dph1 (Deubiquitination-protection protein dph1) in Schizosaccharomyces pombe

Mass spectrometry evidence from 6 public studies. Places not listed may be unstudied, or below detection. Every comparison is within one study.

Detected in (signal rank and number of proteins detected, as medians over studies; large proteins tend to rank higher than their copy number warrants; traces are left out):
- cultured cells — rank 640 of 1800 (4 studies, 510 to 1200)

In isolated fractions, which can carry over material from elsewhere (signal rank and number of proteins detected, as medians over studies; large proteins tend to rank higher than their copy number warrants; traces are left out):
- cultured cells, culture medium — rank 200 of 2800 (1 study)

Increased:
- phosphate-free medium for 4 h vs before starvation — Schizosaccharomyces pombe whole-cell lysates — 1.3-fold
- phosphate-free medium for 8 h vs before starvation — Schizosaccharomyces pombe whole-cell lysates — 1.4-fold

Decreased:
- phosphate starvation for 12 h vs phosphate-replete medium — culture medium of Schizosaccharomyces pombe cells grown in defined synthetic medium for 12 h — 1.6-fold (n=3)